Title: Danio rerio OCIA domain-containing protein 1 (ociad1)

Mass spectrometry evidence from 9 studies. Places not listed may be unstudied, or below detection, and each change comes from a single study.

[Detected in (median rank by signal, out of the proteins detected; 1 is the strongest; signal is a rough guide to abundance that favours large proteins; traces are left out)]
* brain  rank 410 of 800 (1 study)
* ventricle  rank 1100 of 5000 (1 study)
* retina  rank 690 of 1300 (1 study)
* atrium  rank 1400 of 5300 (1 study)
* embryo  rank 1600 of 5700 (2 studies, 1200 to 2000)
* PAC2 cells  rank 2500 of 6400 (1 study)
* larval trunk  rank 2700 of 5700 (1 study)
* liver  rank 3000 of 5200 (1 study)
* larva  rank 3300 of 6000 (1 study)